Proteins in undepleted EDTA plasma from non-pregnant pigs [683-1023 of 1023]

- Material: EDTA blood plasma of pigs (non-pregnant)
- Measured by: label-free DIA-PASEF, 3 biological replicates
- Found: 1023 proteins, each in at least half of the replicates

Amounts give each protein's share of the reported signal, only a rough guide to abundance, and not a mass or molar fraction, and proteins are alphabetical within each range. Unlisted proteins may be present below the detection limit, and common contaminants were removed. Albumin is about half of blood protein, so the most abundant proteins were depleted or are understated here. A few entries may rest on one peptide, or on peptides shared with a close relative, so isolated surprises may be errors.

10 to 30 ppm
gene	name
ADGRE5	Adhesion G protein-coupled receptor E5
ADH5	S-(hydroxymethyl)glutathione dehydrogenase
AHNAK2	PDZ domain-containing protein
AKR1B1	Aldo-keto reductase family 1 member B1
ALCAM	CD166 antigen
ALDH9A1	4-trimethylaminobutyraldehyde dehydrogenase
ANTXR1	ANTXR cell adhesion molecule 1
ARHGAP1	Rho GTPase activating protein 1
ARHGAP18	Rho GTPase activating protein 18
ATP5IF1	ATPase inhibitor, mitochondrial
BHMT2	Betaine--homocysteine S-methyltransferase 2
BLVRA	Biliverdin reductase A
BPGM	Phosphoglycerate mutase
BPNT2	Golgi-resident adenosine 3',5'-bisphosphate 3'-phosphatase
CAND1	Cullin-associated NEDD8-dissociated protein 1
CANX	Calnexin
CAPZA2	F-actin-capping protein subunit alpha-2
CASP6	Caspase-6
CCT4	T-complex protein 1 subunit delta
CCT5	T-complex protein 1 subunit epsilon
CHAD	Chondroadherin
CLSTN1	Calsyntenin 1
CMPK1	UMP-CMP kinase
CNDP2	Cytosolic non-specific dipeptidase
COL12A1	Collagen type XII alpha 1 chain
COPS5	COP9 signalosome subunit 5
CPNE1	RNA-binding protein 12
CRYAB	Alpha-crystallin B chain
CSK	Tyrosine-protein kinase
CST6	Cystatin E/M
CSTB	Cystatin-B
CTSH	Pro-cathepsin H
CYB5A	Cytochrome b5
CYBRD1	Plasma membrane ascorbate-dependent reductase CYBRD1
DNASE1L1	Deoxyribonuclease-1-like 1
DOK2	Docking protein 2
DPP3	Dipeptidyl peptidase 3
DSC2	Desmocollin 2
DSG2	Desmoglein 2
EHBP1L1	EH domain binding protein 1 like 1
EHD2	EH domain containing 2
EIF2S3	Eukaryotic translation initiation factor 2 subunit 3
ESD	S-formylglutathione hydrolase
ESYT1	Extended synaptotagmin 1
FABP4/PMP2	Fatty acid-binding protein, adipocyte
FAM180B	Family with sequence similarity 180 member B
FAM20C	FAM20C golgi associated secretory pathway kinase
FAM3C	Protein FAM3C
FHOD1	Formin homology 2 domain containing 1
FMOD	Fibromodulin
FN3KRP	protein-ribulosamine 3-kinase
GGT1	Glutathione hydrolase 1 proenzyme
GNAQ	Guanine nucleotide-binding protein G(q) subunit alpha
GOT1	Aspartate aminotransferase, cytoplasmic
GP6	Glycoprotein VI platelet
GPD1	Glycerol-3-phosphate dehydrogenase
GPD2	Glycerol-3-phosphate dehydrogenase
GRB2	Growth factor receptor bound protein 2
GSR	Glutathione reductase
HCK	Tyrosine-protein kinase
HEBP1	Heme-binding protein 1
HSPD1	60 kDa heat shock protein, mitochondrial
IDH2	Isocitrate dehydrogenase [NADP], mitochondrial
IFIT2	Interferon induced protein with tetratricopeptide repeats 2
IGFBP5	Insulin-like growth factor-binding protein 5
IGFBP7	Insulin like growth factor binding protein 7
ISOC1	Isochorismatase domain-containing protein 1
IST1	IST1 homolog
ITGA5	Integrin alpha-5
ITIH5	Inter-alpha-trypsin inhibitor heavy chain 5
LAMA2	Laminin subunit alpha 2
LAMC1	Laminin subunit gamma-1
LAP3	Cytosol aminopeptidase
LGALS3	Galectin
LTBP1	Latent transforming growth factor beta binding protein 1
MAN1A1	Mannosyl-oligosaccharide 1,2-alpha-mannosidase IA
MAN2A2	Alpha-mannosidase
MAPK1	Mitogen-activated protein kinase
MAPRE1	Microtubule-associated protein RP/EB family member 1
MGAT1	Alpha-1,3-mannosyl-glycoprotein 2-beta-N-acetylglucosaminyltransferase
MGLL	Monoglyceride lipase
MT-ATP8	ATP synthase F(0) complex subunit 8
MTAP	S-methyl-5'-thioadenosine phosphorylase
MYL4	Myosin light chain 4
NCAM2	Neural cell adhesion molecule 2
NIT1	Deaminated glutathione amidase isoform X2
NME1	Nucleoside diphosphate kinase
NPEPPS	Aminopeptidase
NQO1	NAD(P)H dehydrogenase [quinone] 1
NRP2	Neuropilin
NT5C	5', 3'-nucleotidase, cytosolic
OLFM2	Olfactomedin 2
OXSR1	Serine/threonine-protein kinase OSR1
PCDH18	Protocadherin 18
PDCD10	Programmed cell death 10
PDLIM5	PDZ and LIM domain 5
PEBP4	Phosphatidylethanolamine binding protein 4
PFKM	ATP-dependent 6-phosphofructokinase, muscle type
PFKP	ATP-dependent 6-phosphofructokinase
PGD	6-phosphogluconate dehydrogenase, decarboxylating
PIK3R1	Phosphatidylinositol 3-kinase regulatory subunit alpha
PLBD2	Phospholipase B-like
PPM1B	protein-serine/threonine phosphatase
PPP1CA	Serine/threonine-protein phosphatase
PPP2CB/PPP2CA	Serine/threonine-protein phosphatase 2A catalytic subunit beta isoform
PPP2R1A	Serine/threonine-protein phosphatase 2A 65 kDa regulatory subunit A alpha isoform
PRKCB	Protein kinase C
PSMA1	Proteasome subunit alpha type
PSMA6	ribonuclease P
PSMA7	Proteasome subunit alpha type-7
PSMB1	Proteasome subunit beta
PSMB10	Proteasome subunit beta
PSMB3	Proteasome subunit beta
PTPN11	Tyrosine-protein phosphatase non-receptor type
RAB27B	small monomeric GTPase
RAB2A	Ras-related protein Rab-2A
RAB8A	RAB8A, member RAS onco family
RANBP1	RAN binding protein 1
RECK	Reversion inducing cysteine rich protein with kazal motifs
RTN3	Reticulon
SAL1	Salivary lipocalin
SARS1	serine--tRNA ligase
SERPINB9	Serpin family B member 9
SIRPB1	Signal-regulatory protein beta 1
SPARC	SPARC
SPINT1	Kunitz-type protease inhibitor 1
SPON2	Spondin 2
SPR	Sepiapterin reductase
SPTA1	Spectrin alpha, erythrocytic 1
SRI	Sorcin
SRL	Sarcalumenin
SSH3	protein-serine/threonine phosphatase
ST13	ST13 Hsp70 interacting protein
SUCLA2/SUCLG2	Succinate--CoA ligase [ADP-forming] subunit beta, mitochondrial
SUMO2	Small ubiquitin-related modifier 2
TBCA	Tubulin-specific chaperone A
TCP1	T-complex protein 1 subunit alpha
TG	Thyroglobulin
TGFB2	Transforming growth factor beta-2 proprotein
THG1L	tRNA(His) guanylyltransferase
TM4SF1	Transmembrane 4 L six family member 1
TMOD3	Tropomodulin 3
TSN	Translin
TUBB4A	Tubulin beta chain
TWF1	Twinfilin-1
TXNRD2	thioredoxin-disulfide reductase
UROD	Uroporphyrinogen decarboxylase
VAT1	Vesicle amine transport 1
VMO1	Vitelline membrane outer layer 1 homolog
XRCC4	Versican core protein
YWHAQ	Tyrosine 3-monooxygenase/tryptophan 5-monooxygenase activation protein theta

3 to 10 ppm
gene	protein_name
ACAP1	Arf-GAP with coiled-coil, ANK repeat and PH domain-containing protein
ACY1	Aminoacylase-1
ADAMTS1	ADAM metallopeptidase with thrombospondin type 1 motif 1
ADD1	Adducin 1
ADGRL4	Adhesion G protein-coupled receptor L4
AHCY	Adenosylhomocysteinase
AHSP	Alpha-hemoglobin-stabilizing protein
AKR1A1	Aldo-keto reductase family 1 member A1
ALAD	Delta-aminolevulinic acid dehydratase
ANGPTL8	Angiopoietin like 8
ANXA2	Annexin A2
ANXA7	Annexin
ARG1	Arginase-1
ARPC5	Actin-related protein 2/3 complex subunit 5
ATP6V1A	V-type proton ATPase catalytic subunit A
B3GNT2	Hexosyltransferase
BCHE	Cholinesterase
BIN1	Bridging integrator 1
C1QBP	Complement component 1 Q subcomponent-binding protein, mitochondrial
CAB39	Calcium binding protein 39
CBR3	Carbonyl reductase (NADPH)
CCT7	T-complex protein 1 subunit eta
CDC37	Hsp90 co-chaperone Cdc37
CELA1	Chymotrypsin-like elastase family member 1
CES3	Carboxylic ester hydrolase
CNTN3	Contactin 3
COL6A5	Collagen type VI alpha 5 chain
COPA	Coatomer subunit alpha
COPB1	Coatomer subunit beta
COPG1	Coatomer subunit gamma
CRIP1	Cysteine-rich intestinal protein 1
CSF1	Colony stimulating factor 1
CYB5R3	NADH-cytochrome b5 reductase 3
DARS1	Aspartate--tRNA ligase, cytoplasmic
DCTN2	Dynactin subunit 2
DCUN1D1	DCN1-like protein
DHDH	Trans-1,2-dihydrobenzene-1,2-diol dehydrogenase
DHRS11	Dehydrogenase/reductase 11
DKK3	Dickkopf WNT signaling pathway inhibitor 3
DMKN	Dermokine
DNAH7	Dynein axonemal heavy chain 7
DNM1L	dynamin GTPase
DPYS	Dihydropyrimidinase
DYNC1H1	Dynein cytoplasmic 1 heavy chain 1
EEF1B2	Elongation factor 1-beta
EEF1G	Elongation factor 1-gamma
EHD1	EH domain containing 1
ELN	Elastin
ENPP4	bis(5'-adenosyl)-triphosphatase
FH	Fumarate hydratase, mitochondrial
FKBP1A	peptidylprolyl isomerase
FKBP3	peptidylprolyl isomerase
FLNC	Filamin C
GBE1	1,4-alpha-glucan branching enzyme
GCLC	Glutamate--cysteine ligase
GGH	folate gamma-glutamyl hydrolase
GLRX	Glutaredoxin-1
GLUD1	Glutamate dehydrogenase 1, mitochondrial
GP5	Glycoprotein V platelet
GYPC	Glycophorin C (Gerbich blood group)
HAMP	Hepcidin
HAPLN3	Hyaluronan and proteoglycan link protein 3
HIKESHI	Protein Hikeshi
HINT1	Adenosine 5'-monophosphoramidase HINT1
HMBS	hydroxymethylbilane synthase
HNRNPK	Heterogeneous nuclear ribonucleoprotein K
HPSE	Heparanase
HTRA1	HtrA serine peptidase 1
IAH1	1-alkyl-2-acetylglycerophosphocholine esterase
IPO7	Importin 7
LPO	Lactoperoxidase
LPP	LIM domain containing preferred translocation partner in lipoma
LY75	Lymphocyte antigen 75
MARCKS	Myristoylated alanine-rich C-kinase substrate
MTPN	Myotrophin
MYOM2	Myomesin 2
MYOM3	Myomesin 3
NAPRT	Nicotinate phosphoribosyltransferase
NAXE	NAD(P)H-hydrate epimerase
NECTIN1	Nectin-1
NECTIN3	Nectin cell adhesion molecule 3
NIBAN2	Niban apoptosis regulator 2
NIF3L1	NIF3-like protein 1
NIT2	Omega-amidase NIT2
NRBP1	Nuclear receptor binding protein 1
NUDT5	Nudix hydrolase 5
NUTF2	Nuclear transport factor 2
OLFML1	Olfactomedin-like domain-containing protein
OS9	Endoplasmic reticulum lectin
PAFAH1B1	Platelet-activating factor acetylhydrolase IB subunit alpha
PAFAH1B3	1-alkyl-2-acetylglycerophosphocholine esterase
PAICS	PurE domain-containing protein
PCDH12	Protocadherin 12
PCSK1N	Proprotein convertase subtilisin/kexin type 1 inhibitor
PFDN2	Prefoldin subunit 2
PGLS	6-phosphogluconolactonase
PGM2L1	Phosphoglucomutase 2 like 1
PHPT1	14 kDa phosphohistidine phosphatase
PIP4K2A	Phosphatidylinositol 5-phosphate 4-kinase type-2 alpha
PITHD1	PITH domain containing 1
PITPNB	Phosphatidylinositol transfer protein beta isoform
PLXND1	Plexin D1
PPID	peptidylprolyl isomerase
PPP6R3	Protein phosphatase 6 regulatory subunit 3
PRDX4	thioredoxin-dependent peroxiredoxin
PREP	Prolyl endopeptidase
PRKAR1A	cAMP-dependent protein kinase type I-alpha regulatory subunit
PRPS2	Ribose-phosphate pyrophosphokinase 2
PRUNE1	Prune exopolyphosphatase 1
PSMB5	Proteasome subunit beta
PSMB8	Proteasome subunit beta type-8
PSMC4	26S proteasome regulatory subunit 6B
PSMC6	Proteasome 26S subunit, ATPase 6
PSMD12	26S proteasome non-ATPase regulatory subunit 12
PSMD5	26S proteasome non-ATPase regulatory subunit 5
PSME1	Proteasome activator complex subunit 1
PSME2	Proteasome activator complex subunit 2
PTPA	Serine/threonine-protein phosphatase 2A activator
PTPRF	protein-tyrosine-phosphatase
PTPRK	protein-tyrosine-phosphatase
PTPRM	protein-tyrosine-phosphatase
PTPRS	protein-tyrosine-phosphatase
RAB1B	Ras-related protein Rab-1B
RAB27A	Ras-related protein Rab-27A
RAB5B	Cyclin dependent kinase 2
RAB5C	RAB5C, member RAS onco family
RALB	Ras-related protein Ral-B
RAPSN	Receptor associated protein of the synapse
RGS10	Regulator of G protein signaling 10
RHOA	Transforming protein RhoA
RNPEP	Aminopeptidase B isoform a
ROBO1	Roundabout guidance receptor 1
S100A11	Protein S100-A11
SERPINE1	Plasminogen activator inhibitor 1
SERPINH1	Serpin H1
SLA2	MHC class I antigen
SLC38A10	Solute carrier family 38 member 10
SNW1	SNW domain-containing protein 1
SPARCL1	Kazal-like domain-containing protein
STAT5B	Signal transducer and activator of transcription 5B
STK24	non-specific serine/threonine protein kinase
SYK	Tyrosine-protein kinase SYK
TARS1	threonine--tRNA ligase
TBCB	CAP-Gly domain-containing protein
TCN1	Transcobalamin-1
TGM2	Protein-glutamine gamma-glutamyltransferase 2
THOP1	Thimet oligopeptidase
TIPRL	TIP41-like protein
TKFC	Triokinase/FMN cyclase
TMEM132C	Transmembrane protein 132C
TPP2	Tripeptidyl-peptidase 2
TSTD1	Thiosulfate sulfurtransferase like domain containing 1
TXNDC17	Thioredoxin domain-containing protein 17
TXNRD1	Thioredoxin reductase 1, cytoplasmic
UBA1	E1 ubiquitin-activating enzyme
UBASH3B	Ubiquitin associated and SH3 domain containing B
UBE2J1	E2 ubiquitin-conjugating enzyme
UBE2L3	E2 ubiquitin-conjugating enzyme
UBE2O	Ubiquitin conjugating enzyme E2 O
UGGT1	UDP-glucose glycoprotein glucosyltransferase 1
UGP2	UTP--glucose-1-phosphate uridylyltransferase
UMPS	Uridine 5'-monophosphate synthase
USO1	General vesicular transport factor p115
VAC14	Protein VAC14 homolog
VLDLR	Low-density lipoprotein receptor
VPS13C	Vacuolar protein sorting 13 homolog C
VTA1	Vesicle trafficking 1
XPO1	Exportin 1

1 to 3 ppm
gene_name	protein_name
ADSL	Adenylosuccinate lyase
AKAP12	A-kinase anchoring protein 12
CPPED1	Serine/threonine-protein phosphatase CPPED1
DDR1	Tyrosine-protein kinase receptor
FBP1	Fructose-1,6-bisphosphatase 1
GUCY1A1	Guanylate cyclase soluble subunit alpha-1
HDAC6	histone deacetylase
LGALSL	Galectin
MPL	MPL proto-onco, thrombopoietin receptor
NPL	N-acetylneuraminate lyase
PFDN5	Prefoldin subunit 5
PSMC2	26S proteasome regulatory subunit 7
PSMD9	26S proteasome non-ATPase regulatory subunit 9
RTCA	RNA 3'-terminal phosphate cyclase
SKP1	S-phase kinase-associated protein 1
SNX4	Sorting nexin 4
ST6GAL1	beta-galactoside alpha-(2,6)-sialyltransferase
TMEM59	Transmembrane protein 59
TNNC2	Troponin C, skeletal muscle
VAPB	Vesicle-associated membrane protein-associated protein B
VPS35	Vacuolar protein sorting-associated protein 35
WARS1	Tryptophan--tRNA ligase, cytoplasmic